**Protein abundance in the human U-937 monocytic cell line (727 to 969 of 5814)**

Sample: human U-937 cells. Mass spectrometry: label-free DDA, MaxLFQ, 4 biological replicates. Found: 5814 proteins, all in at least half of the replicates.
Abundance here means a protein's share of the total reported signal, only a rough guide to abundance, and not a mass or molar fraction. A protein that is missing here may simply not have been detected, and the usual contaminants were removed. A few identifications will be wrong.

| rank | symbol | protein name | share (%) |
| --- | --- | --- | --- |
| 727 | RPA1 | Replication protein A 70 kDa DNA-binding subunit | 0.027 |
| 728 | ATP5PD | ATP synthase peripheral stalk subunit d, mitochondrial | 0.027 |
| 729 | PPT1 | Palmitoyl-protein thioesterase 1 | 0.027 |
| 730 | SSR4 | Translocon-associated protein subunit delta | 0.027 |
| 731 | UBE2M | NEDD8-conjugating enzyme Ubc12 | 0.027 |
| 732 | PSMD12 | 26S proteasome non-ATPase regulatory subunit 12 | 0.027 |
| 733 | LYZ | Lysozyme C | 0.027 |
| 734 | ESYT1 | Extended synaptotagmin-1 | 0.027 |
| 735 | SNRPG/SNRPGP15 | Small nuclear ribonucleoprotein G | 0.027 |
| 736 | SLIRP | SRA stem-loop-interacting RNA-binding protein, mitochondrial | 0.027 |
| 737 | RPS24 | Small ribosomal subunit protein eS24 | 0.027 |
| 738 | ATP5PB | ATP synthase peripheral stalk subunit b, mitochondrial | 0.027 |
| 739 | ARHGAP1 | Rho GTPase-activating protein 1 | 0.027 |
| 740 | EIF2A | Eukaryotic translation initiation factor 2A | 0.027 |
| 741 | RALY | RNA-binding protein Raly | 0.027 |
| 742 | H1-3 | Histone H1.3 | 0.026 |
| 743 | MBNL1 | Muscleblind-like protein 1 | 0.026 |
| 744 | NNT | NAD(P) transhydrogenase, mitochondrial | 0.026 |
| 745 | DNAJC7 | DnaJ homolog subfamily C member 7 | 0.026 |
| 746 | AFG3L2 | Mitochondrial inner membrane m-AAA protease component AFG3L2 | 0.026 |
| 747 | RPS29 | Small ribosomal subunit protein uS14 | 0.026 |
| 748 | PYCARD | Apoptosis-associated speck-like protein containing a CARD | 0.026 |
| 749 | RAD23B | UV excision repair protein RAD23 homolog B | 0.026 |
| 750 | ACAT2 | Acetyl-CoA acetyltransferase, cytosolic | 0.026 |
| 751 | RRP12 | RRP12-like protein | 0.026 |
| 752 | BTK | Tyrosine-protein kinase BTK | 0.026 |
| 753 | DNAJA2 | DnaJ homolog subfamily A member 2 | 0.026 |
| 754 | PRAM1 | PML-RARA-regulated adapter molecule 1 | 0.026 |
| 755 | EIF3M | Eukaryotic translation initiation factor 3 subunit M | 0.026 |
| 756 | TBRG4 | FAST kinase domain-containing protein 4 | 0.026 |
| 757 | AIMP1 | Aminoacyl tRNA synthase complex-interacting multifunctional protein 1 | 0.026 |
| 758 | SUMO2 | Small ubiquitin-related modifier 2 | 0.026 |
| 759 | HADH | Hydroxyacyl-coenzyme A dehydrogenase, mitochondrial | 0.026 |
| 760 | RTRAF | RNA transcription, translation and transport factor protein | 0.026 |
| 761 | EIF1AY | Eukaryotic translation initiation factor 1A, Y-chromosomal | 0.026 |
| 762 | DNAJC8 | DnaJ homolog subfamily C member 8 | 0.026 |
| 763 | CSNK2A1/CSNK2A3 | Casein kinase II subunit alpha | 0.026 |
| 764 | EIF5 | Eukaryotic translation initiation factor 5 | 0.026 |
| 765 | RHOG | Rho-related GTP-binding protein RhoG | 0.026 |
| 766 | CDC37 | Hsp90 co-chaperone Cdc37 | 0.026 |
| 767 | SAFB | Scaffold attachment factor B1 | 0.026 |
| 768 | MANF | Mesencephalic astrocyte-derived neurotrophic factor | 0.025 |
| 769 | ZC3HAV1 | Zinc finger CCCH-type antiviral protein 1 | 0.025 |
| 770 | SRP9 | Signal recognition particle 9 kDa protein | 0.025 |
| 771 | CHORDC1 | Cysteine and histidine-rich domain-containing protein 1 | 0.025 |
| 772 | PRPF6 | Pre-mRNA-processing factor 6 | 0.025 |
| 773 | THOP1 | Thimet oligopeptidase | 0.025 |
| 774 | TXNRD1 | Thioredoxin reductase 1, cytoplasmic | 0.025 |
| 775 | LMAN2 | Vesicular integral-membrane protein VIP36 | 0.025 |
| 776 | NPC2 | NPC intracellular cholesterol transporter 2 | 0.025 |
| 777 | DLD | Dihydrolipoyl dehydrogenase, mitochondrial | 0.025 |
| 778 | DEK | Protein DEK | 0.025 |
| 779 | ETF1 | Eukaryotic peptide chain release factor subunit 1 | 0.025 |
| 780 | INPP5D | Phosphatidylinositol 3,4,5-trisphosphate 5-phosphatase 1 | 0.025 |
| 781 | ATL3 | Atlastin-3 | 0.025 |
| 782 | LETM1 | Mitochondrial proton/calcium exchanger protein | 0.025 |
| 783 | ANXA7 | Annexin A7 | 0.025 |
| 784 | PSMB8 | Proteasome subunit beta type-8 | 0.025 |
| 785 | API5 | Apoptosis inhibitor 5 | 0.025 |
| 786 | SEC31A | Protein transport protein Sec31A | 0.025 |
| 787 | UGP2 | UTP--glucose-1-phosphate uridylyltransferase | 0.025 |
| 788 | TCERG1 | Transcription elongation regulator 1 | 0.025 |
| 789 | SCP2 | Sterol carrier protein 2 | 0.025 |
| 790 | PPP2CA | Serine/threonine-protein phosphatase 2A catalytic subunit alpha isoform | 0.025 |
| 791 | H3C1 | Histone H3.1 | 0.025 |
| 792 | CHCHD3 | MICOS complex subunit MIC19 | 0.025 |
| 793 | PSME3 | Proteasome activator complex subunit 3 | 0.025 |
| 794 | H1-4 | Histone H1.4 | 0.025 |
| 795 | MYL12A | Myosin regulatory light chain 12A | 0.024 |
| 796 | STAT1 | Signal transducer and activator of transcription 1-alpha/beta | 0.024 |
| 797 | MYCBP2 | E3 ubiquitin-protein ligase MYCBP2 | 0.024 |
| 798 | TIMM44 | Mitochondrial import inner membrane translocase subunit TIM44 | 0.024 |
| 799 | NAMPT | Nicotinamide phosphoribosyltransferase | 0.024 |
| 800 | GLUL | Glutamine synthetase | 0.024 |
| 801 | PSMC6 | 26S proteasome regulatory subunit 10B | 0.024 |
| 802 | CORO1C | Coronin-1C | 0.024 |
| 803 | EDC4 | Enhancer of mRNA-decapping protein 4 | 0.024 |
| 804 | PABPC4 | Polyadenylate-binding protein 4 | 0.024 |
| 805 | DKC1 | H/ACA ribonucleoprotein complex subunit DKC1 | 0.024 |
| 806 | DNM1L | Dynamin-1-like protein | 0.024 |
| 807 | DDX39A | ATP-dependent RNA helicase DDX39A | 0.024 |
| 808 | PRPF40A | Pre-mRNA-processing factor 40 homolog A | 0.024 |
| 809 | SNRNP40 | U5 small nuclear ribonucleoprotein 40 kDa protein | 0.024 |
| 810 | H3-3A | Histone H3.3 | 0.024 |
| 811 | NSUN2 | RNA cytosine C(5)-methyltransferase NSUN2 | 0.024 |
| 812 | EIF1 | Eukaryotic translation initiation factor 1 | 0.024 |
| 813 | PRDX5 | Peroxiredoxin-5, mitochondrial | 0.024 |
| 814 | RPL36 | Large ribosomal subunit protein eL36 | 0.024 |
| 815 | ASAH1 | Acid ceramidase | 0.024 |
| 816 | VBP1 | Prefoldin subunit 3 | 0.024 |
| 817 | AIFM1 | Apoptosis-inducing factor 1, mitochondrial | 0.024 |
| 818 | EIF6 | Eukaryotic translation initiation factor 6 | 0.024 |
| 819 | CLINT1 | Clathrin interactor 1 | 0.024 |
| 820 | TMOD3 | Tropomodulin-3 | 0.024 |
| 821 | AKR1A1 | Aldo-keto reductase family 1 member A1 | 0.024 |
| 822 | ANP32E | Acidic leucine-rich nuclear phosphoprotein 32 family member E | 0.024 |
| 823 | MTPN | Myotrophin | 0.024 |
| 824 | EIF3H | Eukaryotic translation initiation factor 3 subunit H | 0.024 |
| 825 | SRP68 | Signal recognition particle subunit SRP68 | 0.024 |
| 826 | RPL35 | Large ribosomal subunit protein uL29 | 0.024 |
| 827 | PCMT1 | Protein-L-isoaspartate(D-aspartate) O-methyltransferase | 0.024 |
| 828 | LRRFIP1 | Leucine-rich repeat flightless-interacting protein 1 | 0.024 |
| 829 | MRTO4 | mRNA turnover protein 4 homolog | 0.024 |
| 830 | CKAP4 | Cytoskeleton-associated protein 4 | 0.024 |
| 831 | CAPRIN1 | Caprin-1 | 0.024 |
| 832 | ME2 | NAD-dependent malic enzyme, mitochondrial | 0.024 |
| 833 | TOR1AIP1 | Torsin-1A-interacting protein 1 | 0.024 |
| 834 | RBM3 | RNA-binding protein 3 | 0.023 |
| 835 | NAP1L4 | Nucleosome assembly protein 1-like 4 | 0.023 |
| 836 | RBM25 | RNA-binding protein 25 | 0.023 |
| 837 | DCTN1 | Dynactin subunit 1 | 0.023 |
| 838 | GEMIN5 | Gem-associated protein 5 | 0.023 |
| 839 | PSIP1 | PC4 and SFRS1-interacting protein | 0.023 |
| 840 | LRRC47 | Leucine-rich repeat-containing protein 47 | 0.023 |
| 841 | BLVRB | Flavin reductase (NADPH) | 0.023 |
| 842 | WDR12 | Ribosome biogenesis protein WDR12 | 0.023 |
| 843 | CAPZA2 | F-actin-capping protein subunit alpha-2 | 0.023 |
| 844 | MARCKS | Myristoylated alanine-rich C-kinase substrate | 0.023 |
| 845 | BAG6 | Large proline-rich protein BAG6 | 0.023 |
| 846 | CNPY2 | Protein canopy homolog 2 | 0.023 |
| 847 | CLEC2B | C-type lectin domain family 2 member B | 0.023 |
| 848 | SMS | Spermine synthase | 0.023 |
| 849 | PSMC3 | 26S proteasome regulatory subunit 6A | 0.023 |
| 850 | ARL8B | ADP-ribosylation factor-like protein 8B | 0.023 |
| 851 | ATP5PO | ATP synthase peripheral stalk subunit OSCP, mitochondrial | 0.023 |
| 852 | VPS13C | Intermembrane lipid transfer protein VPS13C | 0.023 |
| 853 | TCEA1 | Transcription elongation factor A protein 1 | 0.023 |
| 854 | PLOD1 | Procollagen-lysine,2-oxoglutarate 5-dioxygenase 1 | 0.023 |
| 855 | SUB1 | Activated RNA polymerase II transcriptional coactivator p15 | 0.023 |
| 856 | ETFB | Electron transfer flavoprotein subunit beta | 0.023 |
| 857 | NUDT21 | Cleavage and polyadenylation specificity factor subunit 5 | 0.023 |
| 858 | UBE2I | SUMO-conjugating enzyme UBC9 | 0.023 |
| 859 | EIF3K | Eukaryotic translation initiation factor 3 subunit K | 0.023 |
| 860 | PLOD3 | Multifunctional procollagen lysine hydroxylase and glycosyltransferase LH3 | 0.023 |
| 861 | PPP2R2A | Serine/threonine-protein phosphatase 2A 55 kDa regulatory subunit B alpha isoform | 0.023 |
| 862 | ARCN1 | Coatomer subunit delta | 0.023 |
| 863 | HMGN2 | Non-histone chromosomal protein HMG-17 | 0.023 |
| 864 | EDF1 | Endothelial differentiation-related factor 1 | 0.022 |
| 865 | ACOT7 | Cytosolic acyl coenzyme A thioester hydrolase | 0.022 |
| 866 | SEPTIN7 | Septin-7 | 0.022 |
| 867 | ITPA | Inosine triphosphate pyrophosphatase | 0.022 |
| 868 | LSP1 | Lymphocyte-specific protein 1 | 0.022 |
| 869 | IQGAP2 | Ras GTPase-activating-like protein IQGAP2 | 0.022 |
| 870 | TRMT112 | Multifunctional methyltransferase subunit TRM112-like protein | 0.022 |
| 871 | UCHL3 | Ubiquitin carboxyl-terminal hydrolase isozyme L3 | 0.022 |
| 872 | PDK1 | [Pyruvate dehydrogenase (acetyl-transferring)] kinase isozyme 1, mitochondrial | 0.022 |
| 873 | ITGB1 | Integrin beta-1 | 0.022 |
| 874 | MAPK1 | Mitogen-activated protein kinase 1 | 0.022 |
| 875 | TOMM40 | Mitochondrial import receptor subunit TOM40 homolog | 0.022 |
| 876 | UCHL5 | Ubiquitin carboxyl-terminal hydrolase | 0.022 |
| 877 | NRDC | Nardilysin | 0.022 |
| 878 | BZW1 | eIF5-mimic protein 2 | 0.022 |
| 879 | HSP90AB2P | Putative heat shock protein HSP 90-beta 2 | 0.022 |
| 880 | MSH2 | DNA mismatch repair protein Msh2 | 0.022 |
| 881 | PDAP1 | 28 kDa heat- and acid-stable phosphoprotein | 0.022 |
| 882 | ECPAS | Proteasome adapter and scaffold protein ECM29 | 0.022 |
| 883 | DCTPP1 | dCTP pyrophosphatase 1 | 0.022 |
| 884 | RPA2 | Replication protein A 32 kDa subunit | 0.022 |
| 885 | STT3B | Dolichyl-diphosphooligosaccharide--protein glycosyltransferase subunit STT3B | 0.022 |
| 886 | PREP | Prolyl endopeptidase | 0.022 |
| 887 | CPT1A | Carnitine O-palmitoyltransferase 1, liver isoform | 0.022 |
| 888 | CORO7 | Coronin-7 | 0.022 |
| 889 | ATP1B3 | Sodium/potassium-transporting ATPase subunit beta-3 | 0.022 |
| 890 | VASP | Vasodilator-stimulated phosphoprotein | 0.022 |
| 891 | HK1 | Hexokinase-1 | 0.022 |
| 892 | SLTM | SAFB-like transcription modulator | 0.022 |
| 893 | FKBP5 | Peptidyl-prolyl cis-trans isomerase FKBP5 | 0.022 |
| 894 | DYNC1LI1 | Cytoplasmic dynein 1 light intermediate chain 1 | 0.022 |
| 895 | PTPRC | Receptor-type tyrosine-protein phosphatase C | 0.022 |
| 896 | CIP29 | CIP29 protein | 0.022 |
| 897 | LIG1 | DNA ligase 1 | 0.022 |
| 898 | COTL1 | Coactosin-like protein | 0.022 |
| 899 | SNRPB/SNRPN | Small nuclear ribonucleoprotein-associated proteins B and B' | 0.022 |
| 900 | IDH3B | Isocitrate dehydrogenase [NAD] subunit beta, mitochondrial | 0.021 |
| 901 | RAB14 | Ras-related protein Rab-14 | 0.021 |
| 902 | PDS5B | Sister chromatid cohesion protein PDS5 homolog B | 0.021 |
| 903 | STT3A | Dolichyl-diphosphooligosaccharide--protein glycosyltransferase subunit STT3A | 0.021 |
| 904 | BASP1 | Brain acid soluble protein 1 | 0.021 |
| 905 | NUP205 | Nuclear pore complex protein Nup205 | 0.021 |
| 906 | WAS | Actin nucleation-promoting factor WAS | 0.021 |
| 907 | LPXN | Leupaxin | 0.021 |
| 908 | ERP44 | Endoplasmic reticulum resident protein 44 | 0.021 |
| 909 | XPNPEP1 | Xaa-Pro aminopeptidase 1 | 0.021 |
| 910 | MYO18A | Unconventional myosin-XVIIIa | 0.021 |
| 911 | SNRPD1 | Small nuclear ribonucleoprotein Sm D1 | 0.021 |
| 912 | APRT | Adenine phosphoribosyltransferase | 0.021 |
| 913 | TBCB | Tubulin-folding cofactor B | 0.021 |
| 914 | PRMT5 | Protein arginine N-methyltransferase 5 | 0.021 |
| 915 | EMC1 | ER membrane protein complex subunit 1 | 0.021 |
| 916 | H3-7 | Histone H3-7 | 0.021 |
| 917 | RAVER1 | Ribonucleoprotein PTB-binding 1 | 0.021 |
| 918 | GATD3 | Glutamine amidotransferase-like class 1 domain-containing protein 3, mitochondrial | 0.021 |
| 919 | RPS10 | Small ribosomal subunit protein eS10 | 0.021 |
| 920 | DRG1 | Developmentally-regulated GTP-binding protein 1 | 0.021 |
| 921 | APEH | Acylamino-acid-releasing enzyme | 0.021 |
| 922 | SRP72 | Signal recognition particle subunit SRP72 | 0.021 |
| 923 | DDX24 | ATP-dependent RNA helicase DDX24 | 0.021 |
| 924 | AP2A1 | AP-2 complex subunit alpha-1 | 0.021 |
| 925 | NCAPH | Condensin complex subunit 2 | 0.021 |
| 926 | NUP98 | Nuclear pore complex protein Nup98-Nup96 | 0.021 |
| 927 | DDT/DDTL | D-dopachrome decarboxylase | 0.021 |
| 928 | PPP6R1 | Serine/threonine-protein phosphatase 6 regulatory subunit 1 | 0.021 |
| 929 | SLC1A5 | Neutral amino acid transporter B(0) | 0.021 |
| 930 | ARPC3 | Actin-related protein 2/3 complex subunit 3 | 0.021 |
| 931 | DPP3 | Dipeptidyl peptidase 3 | 0.021 |
| 932 | PDHA1 | Pyruvate dehydrogenase E1 component subunit alpha, somatic form, mitochondrial | 0.021 |
| 933 | ARHGAP45 | Rho GTPase-activating protein 45 | 0.021 |
| 934 | KCNAB2 | Voltage-gated potassium channel subunit beta-2 | 0.021 |
| 935 | SMARCA4 | SWI/SNF-related matrix-associated actin-dependent regulator of chromatin subfamily A member 4 | 0.021 |
| 936 | RRP1B | Ribosomal RNA processing protein 1 homolog B | 0.021 |
| 937 | TNPO3 | Transportin-3 | 0.021 |
| 938 | PFKM | ATP-dependent 6-phosphofructokinase, muscle type | 0.02 |
| 939 | RB1 | Retinoblastoma-associated protein | 0.02 |
| 940 | ESYT2 | Extended synaptotagmin-2 | 0.02 |
| 941 | UNC45A | Protein unc-45 homolog A | 0.02 |
| 942 | CPSF6 | Cleavage and polyadenylation specificity factor subunit 6 | 0.02 |
| 943 | TSNAX | Translin-associated protein X | 0.02 |
| 944 | ZNF207 | BUB3-interacting and GLEBS motif-containing protein ZNF207 | 0.02 |
| 945 | RAB2A | Ras-related protein Rab-2A | 0.02 |
| 946 | ITGA4 | Integrin alpha-4 | 0.02 |
| 947 | SNRPE | Small nuclear ribonucleoprotein E | 0.02 |
| 948 | XRN2 | 5'-3' exoribonuclease 2 | 0.02 |
| 949 | PCNP | PEST proteolytic signal-containing nuclear protein | 0.02 |
| 950 | IDI1 | Isopentenyl-diphosphate Delta-isomerase 1 | 0.02 |
| 951 | TMED10 | Transmembrane emp24 domain-containing protein 10 | 0.02 |
| 952 | EIF4E | Eukaryotic translation initiation factor 4E | 0.02 |
| 953 | PSAP | Prosaposin | 0.02 |
| 954 | POLD1 | DNA polymerase delta catalytic subunit | 0.02 |
| 955 | MAGOHB/MAGOH | Protein mago nashi homolog 2 | 0.02 |
| 956 | GPX1 | Glutathione peroxidase 1 | 0.02 |
| 957 | C9orf78 | Splicing factor C9orf78 | 0.02 |
| 958 | DCTN2 | Dynactin subunit 2 | 0.02 |
| 959 | UBTF | Nucleolar transcription factor 1 | 0.02 |
| 960 | SOD2 | Superoxide dismutase [Mn], mitochondrial | 0.02 |
| 961 | UBE2V1 | Ubiquitin-conjugating enzyme E2 variant 1 | 0.02 |
| 962 | IDE | Insulin-degrading enzyme | 0.02 |
| 963 | PABPN1/BCL2L2 | Polyadenylate-binding protein 2 | 0.019 |
| 964 | RRM1 | Ribonucleoside-diphosphate reductase large subunit | 0.019 |
| 965 | ABCF2 | ATP-binding cassette sub-family F member 2 | 0.019 |
| 966 | ELANE | Neutrophil elastase | 0.019 |
| 967 | PSME2 | Proteasome activator complex subunit 2 | 0.019 |
| 968 | GRPEL1 | GrpE protein homolog 1, mitochondrial | 0.019 |
| 969 | UBE2K | Ubiquitin-conjugating enzyme E2 K | 0.019 |